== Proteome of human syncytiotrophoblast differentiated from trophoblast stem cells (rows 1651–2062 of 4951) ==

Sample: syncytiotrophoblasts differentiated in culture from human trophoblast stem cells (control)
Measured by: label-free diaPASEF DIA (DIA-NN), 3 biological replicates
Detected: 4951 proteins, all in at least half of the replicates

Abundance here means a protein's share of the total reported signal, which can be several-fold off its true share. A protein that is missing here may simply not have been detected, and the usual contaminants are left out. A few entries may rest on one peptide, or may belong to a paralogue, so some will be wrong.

gene	accession	name	share (ppm)	detected_in
TEAD1/TEAD4/TEAD2/…	P28347	Transcriptional enhancer factor TEF-1	100	3/3
SPTLC1	O15269	Serine palmitoyltransferase 1	100	3/3
ESRP1	Q6NXG1	Epithelial splicing regulatory protein 1	100	3/3
HNRNPA0	Q13151	Heterogeneous nuclear ribonucleoprotein A0	99	3/3
PPIF	P30405	Peptidyl-prolyl cis-trans isomerase F, mitochondrial	99	3/3
TJP2	Q9UDY2	Tight junction protein 2	99	3/3
MET/SRC/FRK/…	P08581	Hepatocyte growth factor receptor	99	2/3
YAP1	P46937	Transcriptional coactivator YAP1	99	3/3
ATP6V0A1	Q93050	V-type proton ATPase 116 kDa subunit a 1	99	3/3
HSPBP1	Q9NZL4	Hsp70-binding protein 1	99	3/3
BPNT1	O95861	3'(2'),5'-bisphosphate nucleotidase 1	99	3/3
MEAK7	Q6P9B6	MTOR-associated protein MEAK7	99	3/3
CUL3	Q13618	Cullin-3	99	3/3
AKAP8L	Q9ULX6	A-kinase anchor protein 8-like	99	3/3
ARFIP2	P53365	Arfaptin-2	99	3/3
TFAP2A/TFAP2B/TFAP2C/…	P05549	Transcription factor AP-2-alpha	99	3/3
YTHDF3/YTHDF1/YTHDF2	Q7Z739	YTH domain-containing family protein 3	99	3/3
PMPCA	Q10713	Mitochondrial-processing peptidase subunit alpha	98	3/3
YME1L1	Q96TA2	ATP-dependent zinc metalloprotease YME1L1	98	3/3
SNX12	Q9UMY4	Sorting nexin-12	98	3/3
NUBP1	P53384	Cytosolic Fe-S cluster assembly factor NUBP1	98	3/3
VPS28	Q9UK41	Vacuolar protein sorting-associated protein 28 homolog	98	3/3
FYN/YES1/SRC	P06241	Tyrosine-protein kinase Fyn	98	3/3
STAU1	O95793	Double-stranded RNA-binding protein Staufen homolog 1	98	3/3
CAMK2B/CAMK2G/CAMK2D	Q13554	Calcium/calmodulin-dependent protein kinase type II subunit beta	98	3/3
PDLIM3	Q53GG5	PDZ and LIM domain protein 3	98	3/3
AP1M2	Q9Y6Q5	AP-1 complex subunit mu-2	98	3/3
LBR	Q14739	Delta(14)-sterol reductase LBR	98	3/3
SNAP29	O95721	Synaptosomal-associated protein 29	98	3/3
AUH	Q13825	Methylglutaconyl-CoA hydratase, mitochondrial	97	3/3
UBL5	Q9BZL1	Ubiquitin-like protein 5	97	3/3
TUBG1/TUBG2	P23258	Tubulin gamma-1 chain	97	3/3
UBR4	Q5T4S7	E3 ubiquitin-protein ligase UBR4	97	3/3
TIMM29	Q9BSF4	Mitochondrial import inner membrane translocase subunit Tim29	97	3/3
HNRNPUL2	Q1KMD3	Heterogeneous nuclear ribonucleoprotein U-like protein 2	97	3/3
TIMM9	Q9Y5J7	Mitochondrial import inner membrane translocase subunit Tim9	97	3/3
NOP58	Q9Y2X3	Nucleolar protein 58	97	3/3
TOMM20	Q15388	Mitochondrial import receptor subunit TOM20 homolog	97	3/3
GSTA1/GSTA2/GSTA3/…	P08263	Glutathione S-transferase A1	97	3/3
CYFIP1/CYFIP2	Q7L576	Cytoplasmic FMR1-interacting protein 1	97	3/3
MTCH1	Q9NZJ7	Mitochondrial carrier homolog 1	97	3/3
ISG15	P05161	Ubiquitin-like protein ISG15	97	3/3
NCBP1	Q09161	Nuclear cap-binding protein subunit 1	96	3/3
GSTK1	Q9Y2Q3	Glutathione S-transferase kappa 1	96	3/3
CRELD2	Q6UXH1	Protein disulfide isomerase CRELD2	96	3/3
ECM1	Q16610	Extracellular matrix protein 1	96	3/3
NDUFB1	O75438	NADH dehydrogenase [ubiquinone] 1 beta subcomplex subunit 1	96	3/3
ASMTL	O95671	Probable bifunctional dTTP/UTP pyrophosphatase/methyltransferase protein	96	3/3
BIN2	Q9UBW5	Bridging integrator 2	96	3/3
GFUS	Q13630	GDP-L-fucose synthase	96	3/3
NEU1	Q99519	Sialidase-1	96	3/3
XPOT	O43592	Exportin-T	96	3/3
SORT1	Q99523	Sortilin	96	3/3
PHF5A	Q7RTV0	PHD finger-like domain-containing protein 5A	96	3/3
LSM6	P62312	U6 snRNA-associated Sm-like protein LSm6	95	3/3
GAR1	Q9NY12	H/ACA ribonucleoprotein complex subunit 1	95	3/3
H2AC21	Q8IUE6	Histone H2A type 2-B	95	3/3
MYCBP	Q99417	c-Myc-binding protein	95	3/3
TOR1B	O14657	Torsin-1B	95	3/3
GPC1	P35052	Glypican-1	95	3/3
DDX23	Q9BUQ8	Probable ATP-dependent RNA helicase DDX23	95	3/3
XPO7	Q9UIA9	Exportin-7	95	3/3
SUSD2	Q9UGT4	Sushi domain-containing protein 2	95	3/3
CPVL	Q9H3G5	Probable serine carboxypeptidase CPVL	95	3/3
VPS25	Q9BRG1	Vacuolar protein-sorting-associated protein 25	95	3/3
MGST2	Q99735	Microsomal glutathione S-transferase 2	95	3/3
MRPS16	Q9Y3D3	Small ribosomal subunit protein bS16m	95	3/3
AK1	P00568	Adenylate kinase isoenzyme 1	95	3/3
ARL3	P36405	ADP-ribosylation factor-like protein 3	95	3/3
NUP133	Q8WUM0	Nuclear pore complex protein Nup133	95	3/3
C1QTNF6	Q9BXI9	Complement C1q tumor necrosis factor-related protein 6	95	3/3
MOB4	Q9Y3A3	MOB-like protein phocein	94	3/3
SERF2	P84101	Small EDRK-rich factor 2	94	3/3
UBXN1	Q04323	UBX domain-containing protein 1	94	3/3
USP9X	Q93008	Ubiquitin carboxyl-terminal hydrolase 9X	94	3/3
HMBS	P08397	Porphobilinogen deaminase	94	3/3
SNAP23	O00161	Synaptosomal-associated protein 23	94	3/3
TTLL12	Q14166	Tubulin--tyrosine ligase-like protein 12	94	3/3
PPME1	Q9Y570	Protein phosphatase methylesterase 1	94	3/3
PYGB	P11216	Glycogen phosphorylase, brain form	94	3/3
TUBA4A	P68366	Tubulin alpha-4A chain	94	3/3
GMPR/GMPR2	P36959	GMP reductase 1	93	3/3
FNTA	P49354	Protein farnesyltransferase/geranylgeranyltransferase type-1 subunit alpha	93	3/3
B4GALT1	P15291	Beta-1,4-galactosyltransferase 1	93	3/3
SRRM1	Q8IYB3	Serine/arginine repetitive matrix protein 1	93	3/3
NOLC1	Q14978	Nucleolar and coiled-body phosphoprotein 1	93	3/3
NDUFB3	O43676	NADH dehydrogenase [ubiquinone] 1 beta subcomplex subunit 3	93	3/3
LSM12	Q3MHD2	Protein LSM12	93	3/3
ACTR1A	P61163	Alpha-centractin	93	3/3
STAT1	P42224	Signal transducer and activator of transcription 1-alpha/beta	93	3/3
CRYBG2	Q8N1P7	Beta/gamma crystallin domain-containing protein 2	93	3/3
SEMA7A	O75326	Semaphorin-7A	93	3/3
HP1BP3	Q5SSJ5	Heterochromatin protein 1-binding protein 3	93	3/3
PPP1R13L	Q8WUF5	RelA-associated inhibitor	93	3/3
CBX3	Q13185	Chromobox protein homolog 3	93	3/3
PRPF40A	O75400	Pre-mRNA-processing factor 40 homolog A	92	3/3
CD2AP	Q9Y5K6	CD2-associated protein	92	3/3
IGF2R	P11717	Cation-independent mannose-6-phosphate receptor	92	3/3
SPAG9/MAPK8IP3	O60271	C-Jun-amino-terminal kinase-interacting protein 4	92	3/3
ACAA2	P42765	3-ketoacyl-CoA thiolase, mitochondrial	92	3/3
MRPS22	P82650	Small ribosomal subunit protein mS22	92	3/3
PPP4C	P60510	Serine/threonine-protein phosphatase 4 catalytic subunit	92	3/3
STX5	Q13190	Syntaxin-5	92	3/3
NDUFA10	O95299	NADH dehydrogenase [ubiquinone] 1 alpha subcomplex subunit 10, mitochondrial	92	3/3
FIP1L1	Q6UN15	Pre-mRNA 3'-end-processing factor FIP1	92	3/3
GNPDA1	P46926	Glucosamine-6-phosphate deaminase 1	92	3/3
ATAD3A	Q9NVI7	ATPase family AAA domain-containing protein 3A	92	3/3
UFM1	P61960	Ubiquitin-fold modifier 1	91	3/3
COPS2	P61201	COP9 signalosome complex subunit 2	91	3/3
PLEKHF1	Q96S99	Pleckstrin homology domain-containing family F member 1	91	3/3
PPP4R3B/PPP4R3A	Q5MIZ7	Serine/threonine-protein phosphatase 4 regulatory subunit 3B	91	3/3
PPP1R12A	O14974	Protein phosphatase 1 regulatory subunit 12A	91	3/3
PQBP1	O60828	Polyglutamine-binding protein 1	91	3/3
EMC2	Q15006	ER membrane protein complex subunit 2	91	3/3
ECPAS	Q5VYK3	Proteasome adapter and scaffold protein ECM29	91	3/3
RNMT	O43148	mRNA cap guanine-N(7) methyltransferase	91	3/3
CDK9	P50750	Cyclin-dependent kinase 9	91	3/3
PTPN21	Q16825	Tyrosine-protein phosphatase non-receptor type 21	91	3/3
MRPL21	Q7Z2W9	Large ribosomal subunit protein bL21m	91	3/3
PTPN11	Q06124	Tyrosine-protein phosphatase non-receptor type 11	91	3/3
CHD3/CHD4/CHD5	Q12873	Chromodomain-helicase-DNA-binding protein 3	91	3/3
AGFG1	P52594	Arf-GAP domain and FG repeat-containing protein 1	90	3/3
NUP205	Q92621	Nuclear pore complex protein Nup205	90	3/3
KDELR1/KDELR2	P24390	ER lumen protein-retaining receptor 1	90	3/3
MAGED2/MAGED1	Q9UNF1	Melanoma-associated antigen D2	90	3/3
ABCB6	Q9NP58	ATP-binding cassette sub-family B member 6	90	3/3
SLC30A1	Q9Y6M5	Proton-coupled zinc antiporter SLC30A1	90	3/3
MCM4	P33991	DNA replication licensing factor MCM4	90	3/3
ANO10	Q9NW15	Anoctamin-10	90	3/3
AHCYL1/AHCYL2	O43865	S-adenosylhomocysteine hydrolase-like protein 1	90	3/3
SRPK1	Q96SB4	SRSF protein kinase 1	90	3/3
SLC27A4	Q6P1M0	Long-chain fatty acid transport protein 4	90	3/3
PSME2	Q9UL46	Proteasome activator complex subunit 2	90	3/3
ZRANB2	O95218	Zinc finger Ran-binding domain-containing protein 2	90	3/3
PAWR	Q96IZ0	PRKC apoptosis WT1 regulator protein	90	3/3
AKAP8	O43823	A-kinase anchor protein 8	90	3/3
DCTN4	Q9UJW0	Dynactin subunit 4	89	3/3
WDR12	Q9GZL7	Ribosome biogenesis protein WDR12	89	3/3
ADI1	Q9BV57	Acireductone dioxygenase	89	3/3
PREP	P48147	Prolyl endopeptidase	89	3/3
OSTC	Q9NRP0	Oligosaccharyltransferase complex subunit OSTC	89	3/3
KDM1A	O60341	Lysine-specific histone demethylase 1A	89	3/3
RABIF	P47224	Guanine nucleotide exchange factor MSS4	89	3/3
QDPR	P09417	Dihydropteridine reductase	89	3/3
ARHGAP17	Q68EM7	Rho GTPase-activating protein 17	89	3/3
NUP98	P52948	Nuclear pore complex protein Nup98-Nup96	88	3/3
ZNF195/ZNF445/ZNF141/…	O14628	Zinc finger protein 195	88	3/3
CHD4	Q14839	Chromodomain-helicase-DNA-binding protein 4	88	3/3
TMEM205	Q6UW68	Transmembrane protein 205	88	3/3
TLE1/TLE2/TLE3/…	Q04724	Transducin-like enhancer protein 1	88	3/3
PDCD5	O14737	Programmed cell death protein 5	88	3/3
ITSN1/ITSN2	Q15811	Intersectin-1	88	3/3
KYNU	Q16719	Kynureninase	88	3/3
FERMT2	Q96AC1	Fermitin family homolog 2	88	3/3
KPNA4	O00629	Importin subunit alpha-3	88	3/3
DNAJC7	Q99615	DnaJ homolog subfamily C member 7	88	3/3
SLC25A18/SLC25A22	Q9H1K4	Mitochondrial glutamate carrier 2	87	3/3
HAT1	O14929	Histone acetyltransferase type B catalytic subunit	87	3/3
RABGGTB	P53611	Geranylgeranyl transferase type-2 subunit beta	87	3/3
SERPINB1	P30740	Leukocyte elastase inhibitor	87	3/3
COX20	Q5RI15	Cytochrome c oxidase assembly protein COX20, mitochondrial	87	3/3
SPRYD4	Q8WW59	SPRY domain-containing protein 4	87	3/3
EIF2B5	Q13144	Translation initiation factor eIF2B subunit epsilon	87	3/3
POLR1C	O15160	DNA-directed RNA polymerases I and III subunit RPAC1	87	3/3
HMOX2	P30519	Heme oxygenase 2	87	3/3
UBFD1	O14562	Ubiquitin domain-containing protein UBFD1	87	3/3
H1-10	Q92522	Histone H1.10	87	3/3
HSDL2	Q6YN16	Hydroxysteroid dehydrogenase-like protein 2	87	3/3
RPA1	P27694	Replication protein A 70 kDa DNA-binding subunit	87	3/3
RPRD1B	Q9NQG5	Regulation of nuclear pre-mRNA domain-containing protein 1B	87	3/3
GMPR2	Q9P2T1	GMP reductase 2	87	3/3
SLC35A4	L0R6Q1	SLC35A4 upstream open reading frame protein	87	3/3
ROCK2/ROCK1	O75116	Rho-associated protein kinase 2	87	3/3
RAI14	Q9P0K7	Ankycorbin	87	3/3
LARP4B	Q92615	La-related protein 4B	87	3/3
NDUFV1	P49821	NADH dehydrogenase [ubiquinone] flavoprotein 1, mitochondrial	87	3/3
COA3	Q9Y2R0	Cytochrome c oxidase assembly factor 3 homolog, mitochondrial	87	3/3
BCCIP	Q9P287	BRCA2 and CDKN1A-interacting protein	87	3/3
SIPA1	Q96FS4	Signal-induced proliferation-associated protein 1	87	3/3
COPS6	Q7L5N1	COP9 signalosome complex subunit 6	86	3/3
NDUFA13	Q9P0J0	NADH dehydrogenase [ubiquinone] 1 alpha subcomplex subunit 13	86	3/3
COPS3	Q9UNS2	COP9 signalosome complex subunit 3	86	3/3
DFFA	O00273	DNA fragmentation factor subunit alpha	86	3/3
SLC38A1	Q9H2H9	Sodium-coupled neutral amino acid symporter 1	86	3/3
HCFC1	P51610	Host cell factor 1	86	3/3
NUP37	Q8NFH4	Nucleoporin Nup37	86	3/3
PNPT1	Q8TCS8	Polyribonucleotide nucleotidyltransferase 1, mitochondrial	86	3/3
LARS2	Q15031	Leucine--tRNA ligase, mitochondrial	86	3/3
CLU	P10909	Clusterin	86	3/3
PPID	Q08752	Peptidyl-prolyl cis-trans isomerase D	86	3/3
FKBP8	Q14318	Peptidyl-prolyl cis-trans isomerase FKBP8	86	3/3
TP53I11	O14683	Tumor protein p53-inducible protein 11	86	3/3
TRIP10	Q15642	Cdc42-interacting protein 4	86	3/3
LIN7C	Q9NUP9	Protein lin-7 homolog C	86	3/3
OGT	O15294	UDP-N-acetylglucosamine--peptide N-acetylglucosaminyltransferase 110 kDa subunit	86	3/3
HUWE1	Q7Z6Z7	E3 ubiquitin-protein ligase HUWE1	86	3/3
SUPT5H	O00267	Transcription elongation factor SPT5	86	3/3
GHITM	Q9H3K2	Growth hormone-inducible transmembrane protein	86	3/3
DYNC1LI1	Q9Y6G9	Cytoplasmic dynein 1 light intermediate chain 1	86	3/3
CLDN3	O15551	Claudin-3	86	3/3
ADRM1	Q16186	Proteasomal ubiquitin receptor ADRM1	85	3/3
UBA6	A0AVT1	Ubiquitin-like modifier-activating enzyme 6	85	3/3
DPYSL2	Q16555	Dihydropyrimidinase-related protein 2	85	3/3
PPP1R7	Q15435	Protein phosphatase 1 regulatory subunit 7	85	3/3
ARIH1	Q9Y4X5	E3 ubiquitin-protein ligase ARIH1	85	3/3
TNIP2	Q8NFZ5	TNFAIP3-interacting protein 2	85	2/3
RBM12	Q9NTZ6	RNA-binding protein 12	85	3/3
MYBBP1A	Q9BQG0	Myb-binding protein 1A	85	3/3
RABGGTA	Q92696	Geranylgeranyl transferase type-2 subunit alpha	85	3/3
PIP4K2C	Q8TBX8	Phosphatidylinositol 5-phosphate 4-kinase type-2 gamma	85	3/3
PPIH	O43447	Peptidyl-prolyl cis-trans isomerase H	85	3/3
MRPL39	Q9NYK5	Large ribosomal subunit protein mL39	85	3/3
MCCC2	Q9HCC0	Methylcrotonoyl-CoA carboxylase beta chain, mitochondrial	84	3/3
WDR26	Q9H7D7	WD repeat-containing protein 26	84	3/3
GOSR1	O95249	Golgi SNAP receptor complex member 1	84	3/3
PLPBP	O94903	Pyridoxal phosphate homeostasis protein	84	3/3
TIAL1	Q01085	Nucleolysin TIAR	84	3/3
PARP1	P09874	Poly [ADP-ribose] polymerase 1	84	3/3
MRPS18A	Q9NVS2	Large ribosomal subunit protein mL66	84	3/3
STX3	Q13277	Syntaxin-3	84	3/3
GSK3A/GSK3B	P49840	Glycogen synthase kinase-3 alpha	84	3/3
MRPS25	P82663	Small ribosomal subunit protein mS25	84	3/3
LAD1	O00515	Ladinin-1	84	3/3
ESYT1	Q9BSJ8	Extended synaptotagmin-1	84	3/3
ATXN2	Q99700	Ataxin-2	84	3/3
ANKRD17/ANKHD1	O75179	Ankyrin repeat domain-containing protein 17	84	3/3
PES1	O00541	Pescadillo homolog	84	3/3
SUMF2	Q8NBJ7	Inactive C-alpha-formylglycine-generating enzyme 2	84	3/3
UCHL5	Q9Y5K5	Ubiquitin carboxyl-terminal hydrolase isozyme L5	84	3/3
RPA3	P35244	Replication protein A 14 kDa subunit	83	3/3
RPL36AL	Q969Q0	Ribosomal protein eL42-like	83	3/3
MGLL	Q99685	Monoglyceride lipase	83	3/3
SSRP1	Q08945	FACT complex subunit SSRP1	83	3/3
YIPF3	Q9GZM5	Protein YIPF3	83	3/3
TMOD3	Q9NYL9	Tropomodulin-3	83	3/3
UBE2H	P62256	Ubiquitin-conjugating enzyme E2 H	83	3/3
ANO6	Q4KMQ2	Anoctamin-6	83	3/3
DBNL	Q9UJU6	Drebrin-like protein	83	3/3
ANXA4	P09525	Annexin A4	83	3/3
CD274	Q9NZQ7	Programmed cell death 1 ligand 1	83	3/3
ACHE	P22303	Acetylcholinesterase	83	2/3
TP53I3	Q53FA7	Quinone oxidoreductase PIG3	83	3/3
FBXL18	Q96ME1	F-box/LRR-repeat protein 18	82	3/3
UBA3	Q8TBC4	NEDD8-activating enzyme E1 catalytic subunit	82	3/3
SLC19A1	P41440	Reduced folate transporter	82	3/3
MBOAT7	Q96N66	Membrane-bound acylglycerophosphatidylinositol O-acyltransferase MBOAT7	82	3/3
PLS1	Q14651	Plastin-1	82	3/3
SEC16A	O15027	Protein transport protein Sec16A	82	3/3
SCO1	O75880	Protein SCO1 homolog, mitochondrial	82	3/3
SCYL1	Q96KG9	N-terminal kinase-like protein	82	3/3
CTSL	P07711	Procathepsin L	82	3/3
ACTL6A	O96019	Actin-like protein 6A	82	3/3
CDK5RAP3	Q96JB5	CDK5 regulatory subunit-associated protein 3	82	3/3
NUP54	Q7Z3B4	Nucleoporin p54	82	3/3
DPM3	Q9P2X0	Dolichol-phosphate mannosyltransferase subunit 3	82	3/3
SGPP1	Q9BX95	Sphingosine-1-phosphate phosphatase 1	82	3/3
GMFB	P60983	Glia maturation factor beta	82	3/3
PBDC1	Q9BVG4	Protein PBDC1	82	3/3
MRPS2	Q9Y399	Small ribosomal subunit protein uS2m	82	3/3
CFL2	Q9Y281	Cofilin-2	82	3/3
RHOB	P62745	Rho-related GTP-binding protein RhoB	82	3/3
AFDN	P55196	Afadin	82	3/3
PTPN2	P17706	Tyrosine-protein phosphatase non-receptor type 2	82	3/3
AKAP12	Q02952	A-kinase anchor protein 12	82	3/3
ARFGAP2	Q8N6H7	ADP-ribosylation factor GTPase-activating protein 2	82	3/3
ALDH16A1	Q8IZ83	Aldehyde dehydrogenase family 16 member A1	82	3/3
CCAR2	Q8N163	Cell cycle and apoptosis regulator protein 2	82	3/3
FADS2	O95864	Acyl-CoA 6-desaturase	82	3/3
ARHGEF1	Q92888	Rho guanine nucleotide exchange factor 1	82	3/3
WARS1	P23381	Tryptophan--tRNA ligase, cytoplasmic	82	3/3
TSPAN9	O75954	Tetraspanin-9	81	3/3
GMDS	O60547	GDP-mannose 4,6 dehydratase	81	3/3
IDE	P14735	Insulin-degrading enzyme	81	3/3
PYCR1	P32322	Pyrroline-5-carboxylate reductase 1, mitochondrial	81	3/3
DKC1	O60832	H/ACA ribonucleoprotein complex subunit DKC1	81	3/3
FAM120A	Q9NZB2	Constitutive coactivator of PPAR-gamma-like protein 1	81	3/3
PRPF6	O94906	Pre-mRNA-processing factor 6	81	3/3
FAM83F	Q8NEG4	Protein FAM83F	81	3/3
NUP160	Q12769	Nuclear pore complex protein Nup160	81	3/3
TRMT10C	Q7L0Y3	tRNA methyltransferase 10 homolog C	81	3/3
PPP5C	P53041	Serine/threonine-protein phosphatase 5	81	3/3
PSG4	Q00888	Pregnancy-specific beta-1-glycoprotein 4	81	3/3
LRP1	Q07954	Prolow-density lipoprotein receptor-related protein 1	81	3/3
ITGAV	P06756	Integrin alpha-V	81	3/3
TVP23B/TVP23C	Q9NYZ1	Golgi apparatus membrane protein TVP23 homolog B	81	3/3
QSOX1	O00391	Sulfhydryl oxidase 1	81	3/3
INF2	Q27J81	Inverted formin-2	81	3/3
CRYBG1	Q9Y4K1	Beta/gamma crystallin domain-containing protein 1	81	3/3
DNAJC9	Q8WXX5	DnaJ homolog subfamily C member 9	81	3/3
LMCD1	Q9NZU5	LIM and cysteine-rich domains protein 1	81	3/3
NTMT1	Q9BV86	N-terminal Xaa-Pro-Lys N-methyltransferase 1	81	3/3
NUP107	P57740	Nuclear pore complex protein Nup107	81	3/3
CC2D1A	Q6P1N0	Coiled-coil and C2 domain-containing protein 1A	80	3/3
TRAPPC5	Q8IUR0	Trafficking protein particle complex subunit 5	80	3/3
SMU1	Q2TAY7	WD40 repeat-containing protein SMU1	80	3/3
DUSP3	P51452	Dual specificity protein phosphatase 3	80	3/3
HSPA14	Q0VDF9	Heat shock 70 kDa protein 14	80	3/3
NAA16/NAA15	Q6N069	N-alpha-acetyltransferase 16, NatA auxiliary subunit	80	3/3
EEF1A2	Q05639	Elongation factor 1-alpha 2	80	3/3
ALAD	P13716	Delta-aminolevulinic acid dehydratase	80	3/3
SEC23IP	Q9Y6Y8	SEC23-interacting protein	80	3/3
APOO	Q9BUR5	MICOS complex subunit MIC26	80	3/3
TCAF1	Q9Y4C2	TRPM8 channel-associated factor 1	79	3/3
STK24	Q9Y6E0	Serine/threonine-protein kinase 24	79	3/3
USP11/USP4/USP15	P51784	Ubiquitin carboxyl-terminal hydrolase 11	79	3/3
NUP85	Q9BW27	Nuclear pore complex protein Nup85	79	3/3
MRPL54	Q6P161	Large ribosomal subunit protein mL54	79	2/3
RCN3	Q96D15	Reticulocalbin-3	79	3/3
AP3M2/AP3M1	P53677	AP-3 complex subunit mu-2	79	3/3
PEA15	Q15121	Astrocytic phosphoprotein PEA-15	79	3/3
MBNL2/MBNL1	Q5VZF2	Muscleblind-like protein 2	79	3/3
PYM1	Q9BRP8	Partner of Y14 and mago	79	3/3
USP24	Q9UPU5	Ubiquitin carboxyl-terminal hydrolase 24	79	3/3
STX12	Q86Y82	Syntaxin-12	79	3/3
EI24	O14681	Etoposide-induced protein 2.4 homolog	79	3/3
FAF2	Q96CS3	FAS-associated factor 2	79	3/3
EEA1	Q15075	Early endosome antigen 1	79	3/3
MXRA8	Q9BRK3	Matrix remodeling-associated protein 8	79	3/3
DHX32	Q7L7V1	Putative pre-mRNA-splicing factor ATP-dependent RNA helicase DHX32	79	3/3
TLE3	Q04726	Transducin-like enhancer protein 3	79	3/3
GCDH	Q92947	Glutaryl-CoA dehydrogenase, mitochondrial	79	3/3
CBL/CBLB	P22681	E3 ubiquitin-protein ligase CBL	79	3/3
NCBP2	P52298	Nuclear cap-binding protein subunit 2	78	3/3
HNRNPUL1	Q9BUJ2	Heterogeneous nuclear ribonucleoprotein U-like protein 1	78	3/3
RYBP	Q8N488	RING1 and YY1-binding protein	78	3/3
RRM1	P23921	Ribonucleoside-diphosphate reductase large subunit	78	3/3
MRPS23	Q9Y3D9	Small ribosomal subunit protein mS23	78	3/3
ENOSF1	Q7L5Y1	Mitochondrial enolase superfamily member 1	78	3/3
DDRGK1	Q96HY6	DDRGK domain-containing protein 1	78	3/3
NDUFA8	P51970	NADH dehydrogenase [ubiquinone] 1 alpha subcomplex subunit 8	78	3/3
SMN1	Q16637	Survival motor neuron protein	78	3/3
DYNLRB2/DYNLRB1	Q8TF09	Dynein light chain roadblock-type 2	78	3/3
ACSS2	Q9NR19	Acetyl-coenzyme A synthetase, cytoplasmic	78	3/3
STXBP1	P61764	Syntaxin-binding protein 1	78	3/3
RAB6B	Q9NRW1	Ras-related protein Rab-6B	78	3/3
SNX1	Q13596	Sorting nexin-1	78	3/3
TNS3	Q68CZ2	Tensin-3	78	3/3
NIT2	Q9NQR4	Omega-amidase NIT2	78	3/3
AGK	Q53H12	Acylglycerol kinase, mitochondrial	78	3/3
GOLGB1	Q14789	Golgin subfamily B member 1	78	3/3
NFS1	Q9Y697	Cysteine desulfurase	78	3/3
MYO1B	O43795	Unconventional myosin-Ib	78	3/3
GLG1	Q92896	Golgi apparatus protein 1	78	3/3
CLUH	O75153	Clustered mitochondria protein homolog	78	3/3
ACIN1	Q9UKV3	Apoptotic chromatin condensation inducer in the nucleus	78	3/3
CARS2	Q9HA77	Probable cysteine--tRNA ligase, mitochondrial	77	3/3
YIPF4	Q9BSR8	Protein YIPF4	77	3/3
PIR	O00625	Pirin	77	3/3
RPIA	P49247	Ribose-5-phosphate isomerase	77	3/3
TRABD	Q9H4I3	TraB domain-containing protein	77	3/3
GOLGA5	Q8TBA6	Golgin subfamily A member 5	77	3/3
PALLD	Q8WX93	Palladin	77	3/3
GLUL	P15104	Glutamine synthetase	77	3/3
BLVRB	P30043	Flavin reductase (NADPH)	77	3/3
PRAF2	O60831	PRA1 family protein 2	77	3/3
SP6	Q3SY56	Transcription factor Sp6	77	3/3
RABAC1	Q9UI14	Prenylated Rab acceptor protein 1	77	3/3
EPB41L2/EPB41L1/EPB41L3	O43491	Band 4.1-like protein 2	77	3/3
PPP3CB/PPP3CA	P16298	Serine/threonine-protein phosphatase 2B catalytic subunit beta isoform	77	3/3
COX6B1	P14854	Cytochrome c oxidase subunit 6B1	76	3/3
CDKN1C	P49918	Cyclin-dependent kinase inhibitor 1C	76	3/3
ZC3H15	Q8WU90	Zinc finger CCCH domain-containing protein 15	76	3/3
TCOF1	Q13428	Treacle protein	76	3/3
NLN	Q9BYT8	Neurolysin, mitochondrial	76	3/3
CLPX	O76031	ATP-dependent clpX-like chaperone, mitochondrial	76	3/3
TPMT	P51580	Thiopurine S-methyltransferase	76	3/3
ABCF3	Q9NUQ8	ATP-binding cassette sub-family F member 3	76	3/3
SLC12A4	Q9UP95	Solute carrier family 12 member 4	76	3/3
DRG2	P55039	Developmentally-regulated GTP-binding protein 2	76	3/3
BCL2L1	Q07817	Bcl-2-like protein 1	76	3/3
ATG7	O95352	Ubiquitin-like modifier-activating enzyme ATG7	76	3/3
PRRC2C	Q9Y520	Protein PRRC2C	76	3/3
DNAJC2	Q99543	DnaJ homolog subfamily C member 2	76	3/3
LAP3	P28838	Cytosol aminopeptidase	76	3/3
KRAS	P01116	GTPase KRas	76	3/3
NCEH1	Q6PIU2	Neutral cholesterol ester hydrolase 1	76	3/3
SH3KBP1	Q96B97	SH3 domain-containing kinase-binding protein 1	76	3/3
LRRFIP1	Q32MZ4	Leucine-rich repeat flightless-interacting protein 1	76	3/3
CPOX	P36551	Oxygen-dependent coproporphyrinogen-III oxidase, mitochondrial	76	3/3
HTRA2	O43464	Serine protease HTRA2, mitochondrial	76	3/3
TEAD3	Q99594	Transcriptional enhancer factor TEF-5	75	3/3
ABCD1	P33897	ATP-binding cassette sub-family D member 1	75	3/3
PITRM1	Q5JRX3	Presequence protease, mitochondrial	75	3/3
DNAJC19	Q96DA6	Mitochondrial import inner membrane translocase subunit TIM14	75	3/3
SLK	Q9H2G2	STE20-like serine/threonine-protein kinase	75	3/3
WDR82	Q6UXN9	WD repeat-containing protein 82	75	3/3
RRAGC/RRAGD	Q9HB90	Ras-related GTP-binding protein C	75	3/3
SNX9	Q9Y5X1	Sorting nexin-9	75	3/3
MRPL58	Q14197	Large ribosomal subunit protein mL62	75	3/3
AIP	O00170	AH receptor-interacting protein	75	3/3
DBT	P11182	Lipoamide acyltransferase component of branched-chain alpha-keto acid dehydrogenase complex, mitochondrial	75	3/3
JTB	O76095	Protein JTB	75	2/3
LDLR	P01130	Low-density lipoprotein receptor	75	3/3
TM9SF1	O15321	Transmembrane 9 superfamily member 1	74	3/3
PC	P11498	Pyruvate carboxylase, mitochondrial	74	3/3
CAT	P04040	Catalase	74	3/3
GPT2	Q8TD30	Alanine aminotransferase 2	74	3/3
PARVA	Q9NVD7	Alpha-parvin	74	3/3
SKIC8	Q9GZS3	Superkiller complex protein 8	74	3/3
TMOD1/TMOD3	P28289	Tropomodulin-1	74	3/3
NDUFB9	Q9Y6M9	NADH dehydrogenase [ubiquinone] 1 beta subcomplex subunit 9	74	3/3
LGALS16	A8MUM7	Galectin-16	74	3/3
BARGIN/SH3BP1	Q6ZT62	Bargin	74	3/3
TRIM25	Q14258	E3 ubiquitin/ISG15 ligase TRIM25	74	3/3
SART3	Q15020	Spliceosome associated factor 3, U4/U6 recycling protein	74	3/3
ACADSB	P45954	Short/branched chain specific acyl-CoA dehydrogenase, mitochondrial	74	3/3
RALY	Q9UKM9	RNA-binding protein Raly	74	3/3
MTARC1	Q5VT66	Mitochondrial amidoxime-reducing component 1	74	3/3
SLC22A11	Q9NSA0	Solute carrier family 22 member 11	74	3/3
ATP6AP2	O75787	Renin receptor	73	3/3
UBE2Z	Q9H832	Ubiquitin-conjugating enzyme E2 Z	73	3/3
GALT	P07902	Galactose-1-phosphate uridylyltransferase	73	3/3